**Mus musculus Grcc10 (Protein C10)**

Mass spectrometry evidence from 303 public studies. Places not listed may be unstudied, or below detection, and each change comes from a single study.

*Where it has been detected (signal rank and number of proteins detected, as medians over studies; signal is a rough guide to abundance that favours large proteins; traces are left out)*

orthotopic ovarian tumor [no. 500 of 930 (1 study)]
ovary [no. 1500 of 7900 (1 study)]
dentate gyrus [no. 1200 of 4700 (1 study)]
embryonic cerebral cortex [no. 1400 of 6200 (2 studies, 730 to 2100)]
cochlea [no. 730 of 1500 (1 study)]
Renca cells [no. 580 of 920 (1 study)]
neocortex [no. 1400 of 5100 (1 study)]
intestinal epithelial cells [no. 1800 of 7300 (1 study)]
iKras PDAC cells [no. 1500 of 5100 (1 study)]
mammary tumor cells [no. 1100 of 2700 (1 study)]
hepatoma cells [no. 2000 of 8600 (1 study)]
bEnd.3 cells [no. 1600 of 5300 (2 studies, 1500 to 1600)]
Hoxb8-derived macrophages [no. 1600 of 5100 (2 studies, 1200 to 2000)]
mini-oocytes [no. 1800 of 6000 (1 study)]
T cells [no. 2000 of 7400 (1 study)]
hematopoietic progenitor cells [no. 1900 of 6600 (1 study)]
cortical neurons [no. 1700 of 5200 (6 studies, 1100 to 4400)]
microglia [no. 1900 of 6000 (5 studies, 1300 to 2900)]
spinal cord [no. 1400 of 3400 (2 studies)]
KPK cells [no. 1500 of 3700 (1 study)]
gastrocnemius muscle [no. 1700 of 4700 (2 studies, 1400 to 2000)]
NCU10K cells [no. 1600 of 3600 (1 study)]
cerebellum [no. 1900 of 5300 (2 studies, 1600 to 2300)]
activated splenocytes [no. 1900 of 5000 (1 study)]
astrocytes [no. 2300 of 6800 (2 studies, 2100 to 2400)]
aorta [no. 1900 of 4800 (1 study)]
Hepa 1-6 cells [no. 2200 of 6100 (2 studies, 1200 to 3200)]
hippocampus [no. 1900 of 4500 (21 studies, middle half 1700 to 2900)]
full-grown oocytes [no. 1600 of 3200 (2 studies, 1500 to 1700)]
neural progenitor cells [no. 2000 of 4600 (2 studies, 1600 to 2300)]
striatum [no. 2100 of 5200 (4 studies, 1700 to 4700)]
cortex [no. 1900 of 4200 (3 studies, 1700 to 1900)]
cortical cultures [no. 1900 of 4200 (1 study)]
small cell lung cancer cells [no. 2200 of 5700 (1 study)]
neural stem cells [no. 2400 of 6500 (2 studies, 2100 to 2700)]
heart left ventricle [no. 1800 of 3500 (2 studies, 1600 to 1900)]
KP-1 cells [no. 1800 of 3600 (1 study)]
immortalized bone marrow-derived macrophages [no. 1800 of 3500 (3 studies, 1500 to 2500)]
frontal cortex [no. 1600 of 2800 (2 studies, 800 to 2400)]
splenic red pulp macrophages [no. 2400 of 6400 (1 study)]
lung fibroblasts [no. 2600 of 7100 (1 study)]
macrophages [no. 2300 of 5500 (2 studies, 1100 to 3400)]
pancreatic cancer cells [no. 2600 of 7100 (1 study)]
round spermatids [no. 2400 of 6100 (2 studies, 1000 to 3800)]
peritoneal macrophages [no. 2600 of 6800 (1 study)]
hippocampal CA pyramidal cell layer [no. 1900 of 3800 (1 study)]
CD8+ T cells [no. 2600 of 6600 (7 studies, 1600 to 4500)]
prefrontal cortex [no. 2600 of 6300 (2 studies, 2300 to 2800)]
hippocampal neurons [no. 2800 of 7300 (2 studies, 2200 to 3300)]
right ventricle [no. 2300 of 5000 (2 studies)]
Th2 cells [no. 2800 of 7200 (1 study)]
activated T cells [no. 1500 of 2300 (1 study)]
mast cells [no. 2600 of 6600 (1 study)]
back skin [no. 2000 of 3600 (1 study)]
dentate gyrus granule cell layer [no. 2000 of 3700 (1 study)]
olfactory bulb [no. 1900 of 3200 (2 studies, 1500 to 2200)]
heart [no. 2200 of 4600 (16 studies, middle half 1700 to 2800)]
ventral tegmental area [no. 1900 of 3200 (1 study)]
left ventricle [no. 2300 of 4900 (3 studies, 2200 to 3700)]
heart infarct border zone [no. 1800 of 2900 (1 study)]
preCFU-E bone marrow progenitors [no. 2200 of 4400 (1 study)]
primary myoblasts [no. 2600 of 6000 (1 study)]
right atrium [no. 2500 of 5500 (1 study)]
embryo head [no. 3000 of 7400 (1 study)]
brain [no. 2300 of 4400 (24 studies, middle half 1800 to 2900)]
spleen T cells [no. 2000 of 3300 (1 study)]
cerebral cortex [no. 2800 of 6500 (8 studies, middle half 2000 to 3600)]
pluripotent stem cells [no. 2900 of 7000 (1 study)]
Purkinje cells [no. 1800 of 2600 (1 study)]
cardiac outflow tract [no. 2800 of 6200 (1 study)]
left atrium [no. 2600 of 5500 (1 study)]
preMegE bone marrow progenitors [no. 2300 of 4200 (1 study)]
calvarial osteoblasts [no. 2500 of 4800 (1 study)]
posterior presomitic mesoderm [no. 3100 of 7400 (1 study)]
skeletal muscle [no. 2300 of 4200 (6 studies, 2100 to 3100)]
intestine [no. 3200 of 7800 (2 studies, 3000 to 3400)]
anterior presomitic mesoderm [no. 3100 of 7500 (1 study)]
naive CD4+ T cells [no. 2000 of 3100 (1 study)]
head [no. 2800 of 5800 (1 study)]
retina [no. 2400 of 4400 (3 studies, 1800 to 2900)]
C2C12 myotubes [no. 2700 of 5400 (2 studies, 2200 to 3200)]
somites [no. 3200 of 7500 (1 study)]
embryonic stem cells [no. 2600 of 5000 (19 studies, middle half 2500 to 3100)]
embryonic fibroblasts [no. 3000 of 6700 (8 studies, middle half 1900 to 3200)]
blood progenitor cells [no. 3400 of 8300 (1 study)]
embryo [no. 2800 of 5700 (1 study)]
cortical cultures (Mus musculus with Human alphaherpesvirus 1) [no. 2400 of 4100 (1 study)]
mammary xenograft tumor (Homo sapiens with Mus musculus) [no. 3400 of 8100 (1 study)]
brain endothelial cells [no. 2800 of 5500 (3 studies, 2500 to 3100)]
retinal progenitor cells [no. 2700 of 4700 (1 study)]
lung [no. 3100 of 6300 (11 studies, middle half 2500 to 4000)]
liver sinusoidal endothelial cells [no. 3200 of 6500 (1 study)]
spermatocytes [no. 3300 of 7000 (1 study)]
corpus callosum [no. 2600 of 4500 (1 study)]
RAW264.7 cells [no. 2800 of 5100 (2 studies, 2300 to 3300)]
brown adipose tissue [no. 2700 of 4700 (1 study)]
cortical neurons (Mus musculus with West Nile virus) [no. 2800 of 4800 (1 study)]
CD4+ T cells [no. 3100 of 6100 (5 studies, 1400 to 5400)]
pancreatic islets [no. 3400 of 7000 (2 studies, 3000 to 3800)]
diaphragm [no. 3200 of 6100 (1 study)]
glomerulus [no. 3300 of 6300 (3 studies, 800 to 4300)]
Neuro-2a cells [no. 2500 of 3500 (3 studies, 1100 to 2900)]
cortico-hippocampal neurons [no. 2600 of 3800 (1 study)]
GT1-7 cells [no. 2500 of 3700 (1 study)]
Paneth cells [no. 2900 of 4600 (1 study)]
blastocyst [no. 2800 of 4300 (2 studies, 2700 to 2900)]
Paneth cells (Mus musculus with Salmonella enterica) [no. 2900 of 4600 (1 study)]
spermatogonia [no. 3700 of 7300 (1 study)]
hypothalamus [no. 3500 of 6700 (4 studies, 3300 to 3900)]
thalamus [no. 4100 of 8800 (1 study)]
kidney [no. 3600 of 6700 (8 studies, middle half 3200 to 4000)]
LM3 cells [no. 3400 of 5800 (1 study)]
epididymal white adipose tissue [no. 3100 of 4800 (1 study)]
gonadal white adipocytes [no. 3900 of 7600 (1 study)]
liver [no. 3600 of 6400 (18 studies, middle half 2300 to 4200)]
muscle stem cells [no. 3400 of 5900 (2 studies, 2600 to 4300)]
colon epithelial cells [no. 3600 of 6200 (2 studies, 2200 to 5000)]
B cells [no. 4000 of 7500 (1 study)]
lung adenocarcinoma cells [no. 3400 of 5500 (1 study)]
NIH-3T3 cells [no. 3500 of 5800 (4 studies, 1700 to 4500)]
MutuDC cells [no. 3800 of 6400 (1 study)]
stomach [no. 4200 of 8000 (2 studies, 4200 to 4300)]
skin fibroblasts [no. 3500 of 5400 (1 study)]
γδT17 cells [no. 3700 of 6100 (1 study)]
spleen [no. 4300 of 8200 (6 studies, 2900 to 5600)]
pericytes [no. 3400 of 5000 (1 study)]
colon [no. 4500 of 8800 (3 studies, 4300 to 4500)]
gastruloids [no. 3400 of 5000 (1 study)]
pancreatic epithelial cells [no. 3600 of 5400 (1 study)]
fibroblasts [no. 4000 of 6400 (2 studies, 2500 to 5400)]
lung tumor [no. 3800 of 5500 (1 study)]
testis [no. 4400 of 7200 (3 studies, 1700 to 4900)]
kidney tubules [no. 3900 of 5600 (1 study)]
dorsal root ganglion [no. 4800 of 7900 (3 studies, 3600 to 5700)]
bone marrow-derived macrophages [no. 4400 of 6500 (3 studies, 1900 to 4700)]
primary neurons [no. 5300 of 9200 (1 study)]
B16-F10 cells [no. 4900 of 7400 (1 study)]
IMG microglial cells [no. 5300 of 8100 (1 study)]

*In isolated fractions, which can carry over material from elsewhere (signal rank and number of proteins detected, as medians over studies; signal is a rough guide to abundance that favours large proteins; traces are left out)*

cortical neuron neurites, neurites [no. 500 of 4500 (1 study)]
cortical neuron soma, soma [no. 1000 of 5800 (1 study)]
hippocampus, synaptosomes [no. 950 of 5000 (1 study)]

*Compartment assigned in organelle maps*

cytoplasm [liver]

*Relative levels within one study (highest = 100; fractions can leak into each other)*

fractions of neural stem cells: cytosol 100, whole 65, nucleus 21

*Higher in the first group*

neonatal vs normal-hearing adult [cochleae of male BALB/c mice vs cochleae of adult male BALB/c mice]: 1.9× (n=3)
96 h vs 0 h [mouse embryonic stem cell-derived gastruloids]: 1.7× (n=3)
120 h vs 0 h [mouse embryonic stem cell-derived gastruloids]: 1.8× (n=3)
72 h vs 0 h [mouse embryonic stem cell-derived gastruloids]: 1.6× (n=3)
ethanol vs untreated, in wild-type cells [mouse kidney medullary (KM) cells]: 2.7× (n=3)
round spermatids vs late diplotene spermatocytes [sorted male germ cells from mouse testis]: quantified only in Round spermatids (n=3)
p300/CBP double knockout (day 5) vs wild type [tibialis anterior skeletal muscle of adult mice]: 1.7× (n=3)

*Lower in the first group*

Myc knockout vs control [splenic follicular B cells from mice, sorted and activated in culture with anti-IgM and IL-4 for 24 h]: 1.7× (n=3)
smooth muscle Srf knockout vs Cre-negative control [whole aorta of Srf-floxed mice treated with tamoxifen]: 1.9× (n=6)
blastocyst vs full-grown oocyte [blastocysts from C57BL/6J female x PWK/PhJ male mice, cultured in vitro from 8-cell embryos vs full-grown oocytes of C57BL/6J female mice]: 2.1× (n=2)
CD3/CD28 stimulation for 48 h vs not stimulated, Foxk1 knockout [CD8+ T cells from wild-type mice]: 1.8× (n=4)
48 h of epiblast-like cell induction vs untreated [mouse embryonic stem cells (E14TG2a) differentiated towards epiblast-like cells]: 1.7× (n=4)
K6W-Ub transgenic vs wild type, at postnatal day 1 [whole lenses of postnatal day 1 C57BL/6J mice]: 1.4× (n=3)
poly(I:C) (10 µg/ml, 24 h) vs untrained [macrophages differentiated in culture from mouse Hoxb8 progenitors with M-CSF]: 1.7× (n=4)
low arginine vs normal arginine medium, both with DMSO [mouse MBEC4 brain microvascular endothelial cells]: 1.6× (n=3)
low arginine vs normal arginine medium, both with GCN2iB [mouse MBEC4 brain microvascular endothelial cells]: 1.5× (n=3)
tetrathiomolybdate (48 h) vs untreated [mouse EO771.ML1 mammary tumour cells]: 1.6×
cycloheximide vs control [mouse NIH/3T3 fibroblasts]: 1.9× (n=4)
siRNA knockdown vs negative control siRNA [cultured NG2-positive pericytes from mouse skin]: 1.6× (n=3)
24 h 2D culture of primary hepatocytes vs whole liver [primary hepatocytes isolated from liver of adult male C57BL/6NTac mice and 2D-cultured vs liver of adult male C57BL/6NTac mice]: 3.4× (n=8)
LPS vs untreated, in ROSA control knockout cells [RAW264.7-Dox-Cas9 mouse macrophage cells with Cas9 induced by doxycycline]: 1.5× (n=3)
zygotene vs leptotene spermatocytes [sorted male germ cells from mouse testis]: 2.8× (n=3)
early diplotene vs late pachytene spermatocytes [sorted male germ cells from mouse testis]: quantified only in Late pachytene (n=3)
NHWD870 (4 mg/kg, 3 weeks) vs untreated [testis of six-week-old male C57 mice]: 1.4× (n=3)

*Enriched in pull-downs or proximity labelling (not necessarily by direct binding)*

10 µM sterculic acid vs vehicle, no LPS [streptavidin pull-downs of biotin-tetrazine clicked proteins from mouse DC2.4 dendritic cells]: 3.7× (n=3)
10 µM sterculic acid vs vehicle, both after 100 ng/mL LPS for 24 h [streptavidin pull-downs of biotin-tetrazine clicked proteins from mouse DC2.4 dendritic cells]: 2.9× (n=3)

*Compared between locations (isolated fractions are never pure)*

isolated brain endothelial cells vs full brain tissue [Mus musculus]: 1.6× lower (n=4)
nucleus vs whole cell input [mouse neural stem cells]: 2.9× lower (n=4)
nucleus vs cytosol [mouse neural stem cells]: 4.7× lower (n=4)